## Secreted proteins of Fusarium oxysporum strain BPOP18 grown on Impranil polyurethane

Fusarium oxysporum strain BPOP18 is a filamentous fungus that was screened for the ability to attack plastics. It was grown in liquid minimal medium with Impranil, a polyurethane dispersion, as the carbon source. The secreted proteins were collected from the filtered and concentrated culture broth. Proteins were identified by matching against the predicted proteome of a related F. oxysporum forma specialis.

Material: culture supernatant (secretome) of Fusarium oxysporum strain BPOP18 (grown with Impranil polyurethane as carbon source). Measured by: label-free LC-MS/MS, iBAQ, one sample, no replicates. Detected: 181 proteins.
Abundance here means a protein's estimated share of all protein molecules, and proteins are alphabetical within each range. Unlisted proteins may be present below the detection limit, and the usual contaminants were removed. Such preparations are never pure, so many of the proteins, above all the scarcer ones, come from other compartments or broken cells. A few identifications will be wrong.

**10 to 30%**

| symbol | name |
| --- | --- |
| BFJ63_vAg883 | CFEM domain-containing protein |

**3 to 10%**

| gene | protein name |
| --- | --- |
| BFJ63_vAg11478 | GPI-anchored domain-containing protein |
| BFJ63_vAg16818 | GH16 domain-containing protein |
| BFJ63_vAg2712 | Putative glucan endo-1,3-beta-glucosidase eglC |
| BFJ63_vAg4918 | Hydrophobic surface binding protein A-domain-containing protein |
| BFJ63_vAg9082 | WSC domain-containing protein |

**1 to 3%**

| gene | protein name |
| --- | --- |
| BFJ63_vAg12279 | Kelch repeat-containing protein |
| BFJ63_vAg12622 | Peptidylprolyl isomerase |
| BFJ63_vAg14048 | Cell wall protein PhiA |
| BFJ63_vAg16500 | LysM domain-containing protein |
| BFJ63_vAg17585 | Chorismate mutase domain-containing protein |
| BFJ63_vAg2296 | Secreted protein |
| BFJ63_vAg2561 | CFEM domain-containing protein |
| BFJ63_vAg3291 | AB hydrolase-1 domain-containing protein |
| BFJ63_vAg4263 | DUF1996 domain-containing protein |
| BFJ63_vAg6533 | GPI-anchored domain-containing protein |
| BFJ63_vAg6602 | Related to covalently-linked cell wall protein |
| BFJ63_vAg8217 | Secreted protein |
| BFJ63_vAg9865 | Glycosidase |
| BFJ63_vAg9950 | L-sorbosone dehydrogenase |

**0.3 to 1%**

| gene name | name |
| --- | --- |
| BFJ63_vAg10204 | Fructose-bisphosphate aldolase |
| BFJ63_vAg10265 | Protein ecm33 |
| BFJ63_vAg10266 | 1,3-beta-glucanosyltransferase |
| BFJ63_vAg10998 | Acetylxylan esterase |
| BFJ63_vAg11038 | Elicitin-like protein |
| BFJ63_vAg11283 | Carbohydrate-binding WSC |
| BFJ63_vAg11405 | GH16 domain-containing protein |
| BFJ63_vAg11720 | Superoxide dismutase |
| BFJ63_vAg11793 | Alpha-amylase A type-3 |
| BFJ63_vAg12084 | Phosphatidylglycerol/phosphatidylinositol transfer protein |
| BFJ63_vAg12349 | Nuclear transport factor 2 |
| BFJ63_vAg12571 | Versicolorin B synthase |
| BFJ63_vAg1296 | DNase1 protein |
| BFJ63_vAg13611 | Peptidase A1 domain-containing protein |
| BFJ63_vAg14121 | Glucan 1,3-beta-glucosidase |
| BFJ63_vAg14134 | Beta-glucosidase |
| BFJ63_vAg1467 | Allergen Asp f 7 |
| BFJ63_vAg15185 | FAD-binding PCMH-type domain-containing protein |
| BFJ63_vAg15254 | CIA30 domain-containing protein |
| BFJ63_vAg15585 | Alpha-galactosidase |
| BFJ63_vAg15631 | Carboxypeptidase |
| BFJ63_vAg2233 | Glucan endo-1,3-beta-glucosidase eglC |
| BFJ63_vAg2545 | FAS1 domain-containing protein |
| BFJ63_vAg2590 | Superoxide dismutase |
| BFJ63_vAg2611 | 1,3-beta-glucanosyltransferase |
| BFJ63_vAg3125 | DJ-1_PfpI domain-containing protein |
| BFJ63_vAg4246 | Nucleoside diphosphate kinase |
| BFJ63_vAg4450 | Ferritin ribonucleotide reductase-like protein |
| BFJ63_vAg5399 | Glycosidase |
| BFJ63_vAg5496 | Carbohydrate esterase family 16 protein |
| BFJ63_vAg6117 | Vacuolar protease A |
| BFJ63_vAg6521 | Sod_Cu domain-containing protein |
| BFJ63_vAg6547 | HFB protein |
| BFJ63_vAg6640 | FAD-binding PCMH-type domain-containing protein |
| BFJ63_vAg6848 | FAD-binding PCMH-type domain-containing protein |
| BFJ63_vAg7940 | Beta-hexosaminidase |
| BFJ63_vAg974 | Cerato-platanin |
| BFJ63_vAg9848 | Ribonuclease T(1) |
| BFJ63_vAg9866 | Carboxy-cis,cis-muconate cyclase |
| BFJ63_vAg9922 | Ribonuclease T(2) |
| BFJ63_vAg9934 | Secreted protein |
| BFJ63_vAg9984 | WSC domain-containing protein |

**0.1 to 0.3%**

| gene name | name |
| --- | --- |
| BFJ63_vAg10810 | Lysophospholipase |
| BFJ63_vAg11270 | Saccharopine dehydrogenase |
| BFJ63_vAg11715 | Transaldolase |
| BFJ63_vAg11988 | Beta-N-acetylhexosaminidase |
| BFJ63_vAg12366 | Nuclease S1 |
| BFJ63_vAg13605 | HRXXH domain-containing protein |
| BFJ63_vAg13696 | Murein transglycosylase |
| BFJ63_vAg14066 | TENA_THI-4 domain-containing protein |
| BFJ63_vAg15032 | Cutinase |
| BFJ63_vAg15576 | PBP_domain domain-containing protein |
| BFJ63_vAg15618 | SBDS domain-containing protein |
| BFJ63_vAg18979 | TNT domain-containing protein |
| BFJ63_vAg3247 | Expression library immunization antigen 1 |
| BFJ63_vAg3324 | Catalase |
| BFJ63_vAg4520 | Thioredoxin |
| BFJ63_vAg503 | Autophagy-related protein 27 |
| BFJ63_vAg5107 | Gamma interferon inducible lysosomal thiol reductase GILT |
| BFJ63_vAg5173 | CFEM domain-containing protein |
| BFJ63_vAg5844 | RRM domain-containing protein |
| BFJ63_vAg6308 | Minor extracellular protease vpr |
| BFJ63_vAg640 | Peptidylprolyl isomerase |
| BFJ63_vAg7041 | Peptidase A1 domain-containing protein |
| BFJ63_vAg745 | FAD-binding PCMH-type domain-containing protein |
| BFJ63_vAg7522 | GH16 domain-containing protein |
| BFJ63_vAg7837 | Beta-lactamase domain-containing protein |
| BFJ63_vAg8325 | Trehalase |
| BFJ63_vAg9692 | Beta-cyclopiazonate dehydrogenase |
| katG | Catalase-peroxidase |

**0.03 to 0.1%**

| gene | description |
| --- | --- |
| BFJ63_vAg10457 | Phosphoglycerate mutase (2,3-diphosphoglycerate-independent) |
| BFJ63_vAg10838 | Secreted protein |
| BFJ63_vAg11338 | Thioredoxin domain-containing protein |
| BFJ63_vAg11451 | Glucose-6-phosphate isomerase |
| BFJ63_vAg11598 | LCCL domain-containing protein |
| BFJ63_vAg11754 | Lipase 1 |
| BFJ63_vAg11953 | INTRADIOL_DIOXYGENAS domain-containing protein |
| BFJ63_vAg12321 | Dipeptidase domain-containing protein |
| BFJ63_vAg12327 | Glutathione hydrolase |
| BFJ63_vAg12497 | Glycoside hydrolase |
| BFJ63_vAg12579 | Metallocarboxypeptidase A |
| BFJ63_vAg13860 | FAD-binding PCMH-type domain-containing protein |
| BFJ63_vAg14213 | Hydrophobic surface binding protein A-domain-containing protein |
| BFJ63_vAg14259 | Glycosyl hydrolase |
| BFJ63_vAg15041 | Glycosidase |
| BFJ63_vAg15259 | Fructose-bisphosphatase |
| BFJ63_vAg15539 | PSDC domain-containing protein |
| BFJ63_vAg17254 | Beta-xylanase |
| BFJ63_vAg1899 | Heat shock protein hsp88 |
| BFJ63_vAg2144 | Glucan 4-alpha-glucosidase |
| BFJ63_vAg2173 | Peptide hydrolase |
| BFJ63_vAg2352 | Glutathione reductase |
| BFJ63_vAg3159 | Glucoamylase |
| BFJ63_vAg3182 | Peptide hydrolase |
| BFJ63_vAg3429 | Carboxylic ester hydrolase |
| BFJ63_vAg4141 | NAD(P)-bd_dom domain-containing protein |
| BFJ63_vAg4896 | Cuticle-degrading protease |
| BFJ63_vAg5027 | Peroxin-12 |
| BFJ63_vAg5133 | Elongation factor 1-beta |
| BFJ63_vAg518 | Aminopeptidase |
| BFJ63_vAg5304 | Carboxylic ester hydrolase |
| BFJ63_vAg5646 | Carboxypeptidase 2 |
| BFJ63_vAg5955 | Minor tail protein |
| BFJ63_vAg6529 | Glucanase |
| BFJ63_vAg7027 | Conserved domain protein |
| BFJ63_vAg7296 | Transketolase |
| BFJ63_vAg7679 | COesterase domain-containing protein |
| BFJ63_vAg8038 | Related to spore coat protein SP96 |
| BFJ63_vAg9368 | Peptidase A1 domain-containing protein |
| BFJ63_vAg9699 | Beta-lactamase domain-containing protein |
| BFJ63_vAg9771 | Cutinase |
| BFJ63_vAg9960 | Amidohydro-rel domain-containing protein |
| BFJ63_vAg9981 | Mannan endo-1,4-beta-mannosidase |

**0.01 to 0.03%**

| symbol | protein name |
| --- | --- |
| ADI1 | Acireductone dioxygenase |
| BFJ63_vAg11050 | WSC domain-containing protein |
| BFJ63_vAg1236 | AB hydrolase-1 domain-containing protein |
| BFJ63_vAg13677 | Alpha-galactosidase |
| BFJ63_vAg15315 | Endonuclease/exonuclease/phosphatase family protein |
| BFJ63_vAg17699 | NMO domain-containing protein |
| BFJ63_vAg2514 | 5-nucleotidase |
| BFJ63_vAg3223 | FAD-binding PCMH-type domain-containing protein |
| BFJ63_vAg3409 | Concanavalin A-like lectin/glucanase |
| BFJ63_vAg3447 | Glycoside hydrolase family 43 protein |
| BFJ63_vAg3674 | Purple acid phosphatase |
| BFJ63_vAg4802 | Peptidase A1 domain-containing protein |
| BFJ63_vAg4906 | TIL domain-containing protein |
| BFJ63_vAg5105 | Aspartate aminotransferase |
| BFJ63_vAg5255 | GH43_C2 domain-containing protein |
| BFJ63_vAg5286 | Alpha/beta-hydrolase |
| BFJ63_vAg5824 | Hydrolase |
| BFJ63_vAg6111 | Laccase |
| BFJ63_vAg6124 | Coproporphyrinogen oxidase |
| BFJ63_vAg6378 | D/L-glyceraldehyde reductase |
| BFJ63_vAg6865 | Glycoside hydrolase family 32 protein |
| BFJ63_vAg7193 | Alcohol oxidase 1 |
| BFJ63_vAg7999 | Uncharacterized protein |
| BFJ63_vAg8283 | PLCXc domain-containing protein |
| BFJ63_vAg8417 | Peptidoglycan deacetylase |
| BFJ63_vAg8613 | Secreted protein |
| BFJ63_vAg8722 | Metallophos domain-containing protein |
| BFJ63_vAg9556 | SCP domain-containing protein |
| BFJ63_vAg986 | Endonuclease LCL3 |

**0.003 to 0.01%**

| gene | name |
| --- | --- |
| BFJ63_vAg10523 | Putative glucan endo-1,3-beta-glucosidase btgC |
| BFJ63_vAg10579 | 5-methyltetrahydropteroyltriglutamate--homocysteine S-methyltransferase |
| BFJ63_vAg10936 | Alkaline protease 1 |
| BFJ63_vAg11148 | DJ-1_PfpI domain-containing protein |
| BFJ63_vAg11488 | S-adenosylmethionine synthase |
| BFJ63_vAg12526 | Glycosyl hydrolase family 43 protein |
| BFJ63_vAg12618 | NAD(P)-bd_dom domain-containing protein |
| BFJ63_vAg15504 | Glucan endo-1,6-beta-glucosidase B |
| BFJ63_vAg2987 | Peptidase M20 domain-containing protein |
| BFJ63_vAg3129 | Glyceraldehyde-3-phosphate dehydrogenase |
| BFJ63_vAg340 | Amidohydro-rel domain-containing protein |
| BFJ63_vAg5284 | Beta-glucosidase |
| BFJ63_vAg731 | Chitinase |
| BFJ63_vAg7455 | FAD-binding PCMH-type domain-containing protein |
| BFJ63_vAg8092 | DAO domain-containing protein |
| BFJ63_vAg8849 | Heat shock protein |
| BFJ63_vAg9797 | Xyloglucanase |
| BFJ63_vAg9851 | FAD-binding PCMH-type domain-containing protein |

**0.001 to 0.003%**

| gene name | protein name |
| --- | --- |
| BFJ63_vAg16502 | Chitinase |

Cell-wall-associated and glucan-active proteins lead this secretome, including CFEM and GPI-anchored proteins, GH16 and endo-1,3-beta-glucanases, and WSC domain proteins. Cutinase, an esterase that can cleave ester and urethane-adjacent bonds, ranks much lower. Some intracellular enzymes such as fructose-bisphosphate aldolase and transaldolase are also detected, probably released by cell lysis.